# Proteome of human H4 neuroglioma cells with ATG5 or control knockdown, in normal medium or after starvation (1 to 247 of 3458)

H4 is a human neuroglioma cell line. These cells stably expressed a short hairpin RNA against ATG5, a protein needed to build autophagosomes, or a control hairpin against luciferase. Cells were kept in normal serum-containing medium or starved for 4 hours in a balanced salt solution, which strongly induces autophagy. Whole-cell extracts from all of these conditions, metabolically labelled with heavy or light lysine and arginine, are pooled here to describe the overall protein content of the line.

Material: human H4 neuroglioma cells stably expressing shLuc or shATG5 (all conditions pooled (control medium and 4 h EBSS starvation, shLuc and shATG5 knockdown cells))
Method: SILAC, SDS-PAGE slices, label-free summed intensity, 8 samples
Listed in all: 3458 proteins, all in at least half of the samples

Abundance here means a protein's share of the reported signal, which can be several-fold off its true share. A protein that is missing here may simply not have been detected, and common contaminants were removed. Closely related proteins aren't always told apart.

| gene | protein name | share (ppm) |
| --- | --- | --- |
| ACTG1 | Actin, cytoplasmic 2 | 38000 |
| GAPDH | Glyceraldehyde-3-phosphate dehydrogenase | 38000 |
| ENO1 | Alpha-enolase | 24000 |
| LDHA | L-lactate dehydrogenase A chain | 22000 |
| EEF1A1/EEF1A1P5 | Elongation factor 1-alpha 1 | 19000 |
| HSP90AB1 | Heat shock protein HSP 90-beta | 15000 |
| KRT18 | Keratin, type I cytoskeletal 18 | 15000 |
| TUBA1C | Tubulin alpha-1C chain | 15000 |
| TUBB4B | Tubulin beta-4B chain | 14000 |
| TKT | Transketolase | 14000 |
| KRT8 | Keratin, type II cytoskeletal 8 | 12000 |
| HSPD1 | 60 kDa heat shock protein, mitochondrial | 9800 |
| PPIA | Peptidyl-prolyl cis-trans isomerase A | 9800 |
| LDHB | L-lactate dehydrogenase B chain | 9200 |
| EEF2 | Elongation factor 2 | 9100 |
| PKM | Pyruvate kinase PKM | 8200 |
| PRDX1 | Peroxiredoxin-1 | 7700 |
| ANXA2/ANXA2P2 | Annexin A2 | 7600 |
| SLC3A2 | Amino acid transporter heavy chain SLC3A2 | 7300 |
| HSPA8 | Heat shock cognate 71 kDa protein | 7100 |
| TPI1 | Triosephosphate isomerase | 6900 |
| PGK1 | Phosphoglycerate kinase 1 | 6400 |
| TFRC | Transferrin receptor protein 1 | 6400 |
| HSPA5 | Endoplasmic reticulum chaperone BiP | 5700 |
| ATP5F1B | ATP synthase F(1) complex subunit beta, mitochondrial | 5500 |
| ATP5F1A | ATP synthase F(1) complex subunit alpha, mitochondrial | 5300 |
| HSP90AA1 | Heat shock protein HSP 90-alpha | 5200 |
| PHGDH | D-3-phosphoglycerate dehydrogenase | 5100 |
| TUBB | Tubulin beta chain | 4900 |
| FLNA | Filamin-A | 4900 |
| H2AC20/H2AC18 | Histone H2A type 2-C | 4300 |
| IQGAP1 | Ras GTPase-activating-like protein IQGAP1 | 4200 |
| EEF1G | Elongation factor 1-gamma | 4200 |
| YWHAZ | 14-3-3 protein zeta/delta | 4100 |
| LMNA | Prelamin-A/C | 4100 |
| NPM1 | Nucleophosmin | 4100 |
| NCL | Nucleolin | 4000 |
| EIF4A1 | Eukaryotic initiation factor 4A-I | 4000 |
| HSP90B1 | Endoplasmin | 3900 |
| H4C1 | Histone H4 | 3900 |
| ALDOA | Fructose-bisphosphate aldolase A | 3800 |
| AHNAK | Neuroblast differentiation-associated protein AHNAK | 3700 |
| RPS27A | Ubiquitin-ribosomal protein eS31 fusion protein | 3600 |
| NME2 | Nucleoside diphosphate kinase B | 3500 |
| CCT2 | T-complex protein 1 subunit beta | 3500 |
| CLTC | Clathrin heavy chain 1 | 3400 |
| HSPA1A | Heat shock 70 kDa protein 1A/1B | 3400 |
| SLC25A5 | ADP/ATP translocase 2 | 3300 |
| CFL1 | Cofilin-1 | 3300 |
| PFN1 | Profilin-1 | 3200 |
| GPI | Glucose-6-phosphate isomerase | 3200 |
| CCT4 | T-complex protein 1 subunit delta | 3200 |
| RPSA | Small ribosomal subunit protein uS2 | 3200 |
| PRKDC | DNA-dependent protein kinase catalytic subunit | 3000 |
| PLEC | Plectin | 2800 |
| HSPA9 | Stress-70 protein, mitochondrial | 2800 |
| RPL4 | Large ribosomal subunit protein uL4 | 2800 |
| FLNB | Filamin-B | 2800 |
| MYH9 | Myosin-9 | 2700 |
| RPL6 | Large ribosomal subunit protein eL6 | 2700 |
| TAGLN2 | Transgelin-2 | 2600 |
| NQO1 | NAD(P)H dehydrogenase [quinone] 1 | 2600 |
| VDAC1 | Non-selective voltage-gated ion channel VDAC1 | 2600 |
| DYNC1H1 | Cytoplasmic dynein 1 heavy chain 1 | 2600 |
| YWHAE | 14-3-3 protein epsilon | 2500 |
| HNRNPK | Heterogeneous nuclear ribonucleoprotein K | 2500 |
| CCT8 | T-complex protein 1 subunit theta | 2400 |
| RAN | GTP-binding nuclear protein Ran | 2400 |
| G6PD | Glucose-6-phosphate 1-dehydrogenase | 2400 |
| ASS1 | Argininosuccinate synthase | 2300 |
| UBA1 | Ubiquitin-like modifier-activating enzyme 1 | 2300 |
| PRDX6 | Peroxiredoxin-6 | 2300 |
| EEF1D | Elongation factor 1-delta | 2300 |
| RPS3 | Small ribosomal subunit protein uS3 | 2200 |
| CCT5 | T-complex protein 1 subunit epsilon | 2200 |
| VCP | Transitional endoplasmic reticulum ATPase | 2200 |
| MSN | Moesin | 2200 |
| H3C15 | Histone H3.2 | 2200 |
| P4HB | Protein disulfide-isomerase | 2100 |
| CSE1L | Exportin-2 | 2100 |
| ACTN4 | Alpha-actinin-4 | 2100 |
| CCT6A | T-complex protein 1 subunit zeta | 2100 |
| H2BC13/H2BC14/H2BC15/… | Histone H2B type 1-L | 2100 |
| CCT7 | T-complex protein 1 subunit eta | 2000 |
| ANXA1 | Annexin A1 | 2000 |
| FASN | Fatty acid synthase | 2000 |
| ANXA5 | Annexin A5 | 2000 |
| MDH2 | Malate dehydrogenase, mitochondrial | 2000 |
| S100A6 | Protein S100-A6 | 2000 |
| SPTAN1 | Spectrin alpha chain, non-erythrocytic 1 | 2000 |
| RPL7 | Large ribosomal subunit protein uL30 | 2000 |
| GDI2 | Rab GDP dissociation inhibitor beta | 1900 |
| PARK7 | Parkinson disease protein 7 | 1900 |
| RACK1 | Small ribosomal subunit protein RACK1 | 1900 |
| EIF5A/EIF5AL1 | Eukaryotic translation initiation factor 5A-1 | 1900 |
| KPNB1 | Importin subunit beta-1 | 1900 |
| PGAM1 | Phosphoglycerate mutase 1 | 1900 |
| RPS4X | Small ribosomal subunit protein eS4, X isoform | 1900 |
| PRDX2 | Peroxiredoxin-2 | 1800 |
| TCP1 | T-complex protein 1 subunit alpha | 1800 |
| PDIA3 | Protein disulfide-isomerase A3 | 1800 |
| PDIA6 | Protein disulfide-isomerase A6 | 1800 |
| RPL7A | Large ribosomal subunit protein eL8 | 1800 |
| TXNRD1 | Thioredoxin reductase 1, cytoplasmic | 1800 |
| CCT3 | T-complex protein 1 subunit gamma | 1800 |
| PSAT1 | Phosphoserine aminotransferase | 1700 |
| TPM4 | Tropomyosin alpha-4 chain | 1700 |
| RPS7 | Small ribosomal subunit protein eS7 | 1700 |
| PHB2 | Prohibitin-2 | 1700 |
| SPTBN1 | Spectrin beta chain, non-erythrocytic 1 | 1700 |
| PHB1 | Prohibitin 1 | 1700 |
| KRT7 | Keratin, type II cytoskeletal 7 | 1700 |
| PTBP1 | Polypyrimidine tract-binding protein 1 | 1700 |
| RPS12 | Small ribosomal subunit protein eS12 | 1700 |
| S100A11 | Protein S100-A11 | 1700 |
| HNRNPU | Heterogeneous nuclear ribonucleoprotein U | 1700 |
| LRPPRC | Leucine-rich PPR motif-containing protein, mitochondrial | 1700 |
| RPS3A | Small ribosomal subunit protein eS1 | 1700 |
| XRCC5 | X-ray repair cross-complementing protein 5 | 1700 |
| RPS9 | Small ribosomal subunit protein uS4 | 1600 |
| YWHAB | 14-3-3 protein beta/alpha | 1600 |
| CKB | Creatine kinase B-type | 1600 |
| RPLP0 | Large ribosomal subunit protein uL10 | 1600 |
| AARS1 | Alanine--tRNA ligase, cytoplasmic | 1600 |
| GANAB | Neutral alpha-glucosidase AB | 1500 |
| HSPA4 | Heat shock 70 kDa protein 4 | 1500 |
| MTHFD1 | C-1-tetrahydrofolate synthase, cytoplasmic | 1500 |
| LGALS1 | Galectin-1 | 1500 |
| H1-2/H1-3 | Histone H1.2 | 1500 |
| RPS18 | Small ribosomal subunit protein uS13 | 1500 |
| TXN | Thioredoxin | 1500 |
| TUFM | Elongation factor Tu, mitochondrial | 1500 |
| RPL5 | Large ribosomal subunit protein uL18 | 1500 |
| RPL13 | Large ribosomal subunit protein eL13 | 1500 |
| HINT1 | Adenosine 5'-monophosphoramidase HINT1 | 1500 |
| TPM3 | Tropomyosin alpha-3 chain | 1400 |
| CALR | Calreticulin | 1400 |
| PAICS | Bifunctional phosphoribosylaminoimidazole carboxylase/phosphoribosylaminoimidazole succinocarboxamide synthetase | 1400 |
| HNRNPA1/HNRNPA1L2 | Heterogeneous nuclear ribonucleoprotein A1 | 1400 |
| SERPINH1 | Serpin H1 | 1400 |
| ATP1A1 | Sodium/potassium-transporting ATPase subunit alpha-1 | 1400 |
| EPRS1 | Bifunctional glutamate/proline--tRNA ligase | 1400 |
| WARS1 | Tryptophan--tRNA ligase, cytoplasmic | 1400 |
| CENPF | Centromere protein F | 1400 |
| IMPDH2 | Inosine-5'-monophosphate dehydrogenase 2 | 1400 |
| RPS16 | Small ribosomal subunit protein uS9 | 1400 |
| TARS1 | Threonine--tRNA ligase 1, cytoplasmic | 1400 |
| RPL3 | Large ribosomal subunit protein uL3 | 1400 |
| XRCC6 | X-ray repair cross-complementing protein 6 | 1300 |
| GCN1 | Stalled ribosome sensor GCN1 | 1300 |
| GOT2 | Aspartate aminotransferase, mitochondrial | 1300 |
| AHCY | Adenosylhomocysteinase | 1300 |
| MDH1 | Malate dehydrogenase, cytoplasmic | 1300 |
| RPS13 | Small ribosomal subunit protein uS15 | 1300 |
| PABPC1 | Polyadenylate-binding protein 1 | 1300 |
| HNRNPA2B1 | Heterogeneous nuclear ribonucleoproteins A2/B1 | 1300 |
| MIF | Macrophage migration inhibitory factor | 1300 |
| VDAC2 | Non-selective voltage-gated ion channel VDAC2 | 1300 |
| ACLY | ATP-citrate synthase | 1300 |
| RPS8 | Small ribosomal subunit protein eS8 | 1200 |
| PA2G4 | Proliferation-associated protein 2G4 | 1200 |
| EIF2S3/EIF2S3B | Eukaryotic translation initiation factor 2 subunit 3 | 1200 |
| GARS1 | Glycine--tRNA ligase | 1200 |
| RPL8 | Large ribosomal subunit protein uL2 | 1200 |
| RPL10A | Large ribosomal subunit protein uL1 | 1200 |
| PCBP2 | Poly(rC)-binding protein 2 | 1200 |
| EZR | Ezrin | 1200 |
| RPL10 | Large ribosomal subunit protein uL16 | 1200 |
| VIM | Vimentin | 1200 |
| CYCS | Cytochrome c | 1200 |
| RPS20 | Small ribosomal subunit protein uS10 | 1200 |
| PPIB | Peptidyl-prolyl cis-trans isomerase B | 1100 |
| GART | Trifunctional purine biosynthetic protein adenosine-3 | 1100 |
| RPS2 | Small ribosomal subunit protein uS5 | 1100 |
| CAND1 | Cullin-associated NEDD8-dissociated protein 1 | 1100 |
| RPS6 | Small ribosomal subunit protein eS6 | 1100 |
| TALDO1 | Transaldolase | 1100 |
| IPO7 | Importin-7 | 1100 |
| SET | Protein SET | 1100 |
| YWHAQ | 14-3-3 protein theta | 1100 |
| EIF3A | Eukaryotic translation initiation factor 3 subunit A | 1100 |
| STIP1 | Stress-induced-phosphoprotein 1 | 1100 |
| RPS15A | Small ribosomal subunit protein uS8 | 1100 |
| RPS19 | Small ribosomal subunit protein eS19 | 1100 |
| RPLP1 | Large ribosomal subunit protein P1 | 1100 |
| IDH1 | Isocitrate dehydrogenase [NADP] cytoplasmic | 1100 |
| SHMT2 | Serine hydroxymethyltransferase, mitochondrial | 1100 |
| RPS25 | Small ribosomal subunit protein eS25 | 1100 |
| RPL18 | Large ribosomal subunit protein eL18 | 1000 |
| SFPQ | Splicing factor, proline- and glutamine-rich | 1000 |
| RPL27 | Large ribosomal subunit protein eL27 | 1000 |
| FSCN1 | Fascin | 990 |
| SLC7A5 | Large neutral amino acids transporter small subunit 1 | 990 |
| NAP1L1 | Nucleosome assembly protein 1-like 1 | 980 |
| CLIC1 | Chloride intracellular channel protein 1 | 980 |
| TLN1 | Talin-1 | 970 |
| SFN | 14-3-3 protein sigma | 970 |
| RPS10 | Small ribosomal subunit protein eS10 | 960 |
| SARS1 | Serine--tRNA ligase, cytoplasmic | 960 |
| FKBP4 | Peptidyl-prolyl cis-trans isomerase FKBP4 | 960 |
| PCNA | Proliferating cell nuclear antigen | 940 |
| HSPE1 | 10 kDa heat shock protein, mitochondrial | 940 |
| FTH1 | Ferritin heavy chain | 940 |
| PCBP1 | Poly(rC)-binding protein 1 | 930 |
| RPS14 | Small ribosomal subunit protein uS11 | 930 |
| VCL | Vinculin | 920 |
| ANP32B | Acidic leucine-rich nuclear phosphoprotein 32 family member B | 910 |
| NONO | Non-POU domain-containing octamer-binding protein | 910 |
| CTH | Cystathionine gamma-lyase | 900 |
| RPL23A | Large ribosomal subunit protein uL23 | 900 |
| RPS11 | Small ribosomal subunit protein uS17 | 900 |
| RPN1 | Dolichyl-diphosphooligosaccharide--protein glycosyltransferase subunit 1 | 900 |
| CAP1 | Adenylyl cyclase-associated protein 1 | 890 |
| PFKP | ATP-dependent 6-phosphofructokinase, platelet type | 890 |
| CBR1 | Carbonyl reductase [NADPH] 1 | 890 |
| HSPA6 | Heat shock 70 kDa protein 6 | 880 |
| RUVBL2 | RuvB-like 2 | 870 |
| PGM1 | Phosphoglucomutase-1 | 860 |
| RPL22 | Large ribosomal subunit protein eL22 | 860 |
| RPL13A | Large ribosomal subunit protein uL13 | 860 |
| CANX | Calnexin | 860 |
| YWHAG | 14-3-3 protein gamma | 840 |
| PGD | 6-phosphogluconate dehydrogenase, decarboxylating | 840 |
| RPS17 | Small ribosomal subunit protein eS17 | 840 |
| ANXA6 | Annexin | 840 |
| IPO5 | Importin-5 | 830 |
| HMGB1 | High mobility group protein B1 | 830 |
| RUVBL1 | RuvB-like 1 | 830 |
| MYL6 | Myosin light polypeptide 6 | 820 |
| HSPB1 | Heat shock protein beta-1 | 820 |
| RPL12 | Large ribosomal subunit protein uL11 | 820 |
| XPO1 | Exportin-1 | 820 |
| RARS1 | Arginine--tRNA ligase, cytoplasmic | 810 |
| PDCD6IP | Programmed cell death 6-interacting protein | 810 |
| HNRNPH1 | Heterogeneous nuclear ribonucleoprotein H | 810 |
| S100A4 | Protein S100-A4 | 800 |
| EIF4G1 | Eukaryotic translation initiation factor 4 gamma 1 | 790 |
| LMNB1 | Lamin-B1 | 790 |
| UGDH | UDP-glucose 6-dehydrogenase | 790 |
| PSMA7 | Proteasome subunit alpha type-7 | 780 |
| TRAP1 | Heat shock protein 75 kDa, mitochondrial | 780 |
| DDX39B | Spliceosome RNA helicase DDX39B | 780 |
| MARS1 | Methionine--tRNA ligase, cytoplasmic | 780 |
| ACTC1/ACTG2/ACTA2/… | Actin, alpha cardiac muscle 1 | 770 |
| HNRNPC | Heterogeneous nuclear ribonucleoproteins C1/C2 | 770 |
| ARF1/ARF3 | ADP-ribosylation factor 1 | 760 |
| RPL35 | Large ribosomal subunit protein uL29 | 760 |

Actin, tubulins, glycolytic enzymes such as GAPDH, enolase and lactate dehydrogenase, translation elongation factors and heat-shock chaperones lead the list, as expected for a cultured cell line. The simple-epithelial keratins 8 and 18 rank high. The amino acid transporter subunit SLC3A2, the transferrin receptor and the serine-synthesis enzyme PHGDH are also prominent, in keeping with a fast-growing tumour line.